== 5'-3' exoribonuclease (Xrn2), Rattus norvegicus [D4A914] ==

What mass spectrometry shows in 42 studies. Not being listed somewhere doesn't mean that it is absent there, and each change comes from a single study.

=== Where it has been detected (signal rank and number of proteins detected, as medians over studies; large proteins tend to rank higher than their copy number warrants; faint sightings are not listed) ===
  INS-1 cells; no. 600 of 5000 (1 study)
  heart primordium; no. 850 of 7200 (1 study)
  R28 cells; no. 710 of 4200 (1 study)
  primitive heart tube; no. 1000 of 7100 (1 study)
  astrocytes; no. 840 of 3700 (1 study)
  RCS cells; no. 820 of 3400 (1 study)
  thymus; no. 1000 of 3800 (1 study)
  INS-1E cells; no. 1500 of 6300 (2 studies, 1400 to 1500)
  ovary; no. 910 of 2400 (1 study)
  neurointermediate lobe of pituitary; no. 1900 of 7400 (2 studies, 1500 to 2200)
  atrial cardiomyocytes; no. 1500 of 4400 (1 study)
  cultured neuronal cells; no. 1900 of 6300 (1 study)
  oligodendrocyte precursor cells; no. 1500 of 3400 (1 study)
  bone marrow mesenchymal stromal cells; no. 2100 of 7300 (1 study)
  cortical neurons; no. 1800 of 4700 (1 study)
  lung; no. 2300 of 7600 (2 studies, 2300 to 2400)
  NR8383 cells; no. 2100 of 6000 (1 study)
  kidney; no. 2400 of 7300 (3 studies, 1700 to 3100)
  testis; no. 2200 of 5600 (1 study)
  cardiomyocyte-neuron co-culture; no. 1500 of 2500 (1 study)
  glomerulus; no. 2600 of 6200 (1 study)
  PC12 cells; no. 2100 of 3700 (2 studies, 1800 to 2400)
  liver; no. 2300 of 4300 (4 studies, 2100 to 2600)
  submandibular gland; no. 2500 of 4700 (1 study)
  cardiomyocytes; no. 2600 of 4800 (2 studies, 2500 to 2700)
  hippocampus; no. 3500 of 8500 (2 studies, 2900 to 4200)
  kidney tubules; no. 3000 of 5900 (1 study)
  heart; no. 3200 of 6500 (2 studies, 2900 to 3500)
  cerebellum molecular layer; no. 2900 of 5100 (1 study)
  prostate; no. 2600 of 3900 (1 study)
  spinal cord; no. 3600 of 7100 (1 study)
  spermatids; no. 2800 of 4200 (1 study)
  Sertoli cells; no. 3000 of 4400 (1 study)
  frontal cortex; no. 3200 of 4800 (1 study)
  cerebellar white matter; no. 3300 of 4900 (1 study)

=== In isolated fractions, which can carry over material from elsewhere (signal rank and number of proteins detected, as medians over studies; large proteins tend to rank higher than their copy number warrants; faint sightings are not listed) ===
  INS-1E cells, nucleus; no. 730 of 9300 (1 study)
  INS-1E cells, membranes; no. 920 of 9300 (1 study)
  L6 myoblasts, membranes; no. 1200 of 6200 (1 study)

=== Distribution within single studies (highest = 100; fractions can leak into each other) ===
  fractions of INS-1E cells: nucleus 100, membranes 48, whole 26, cytoplasm 8

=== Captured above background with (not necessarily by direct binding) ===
  UV crosslinked vs non-crosslinked, phenylephrine-treated cells [RNA-interactome-capture pull-downs from cultured neonatal rat cardiomyocytes]: 9.1x (n=2)

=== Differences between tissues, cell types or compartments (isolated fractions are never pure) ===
  cytoplasm vs total lysate [Rattus norvegicus INS-1E cells]: 3.9x lower (n=3)
  nucleus vs total lysate [Rattus norvegicus INS-1E cells]: 3.6x higher (n=3)

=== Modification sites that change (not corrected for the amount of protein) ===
  S448 phosphorylation (D4A914): hyperosmotic stress vs untreated [differentiated rat L6 myotubes]: 2.5x higher (n=3)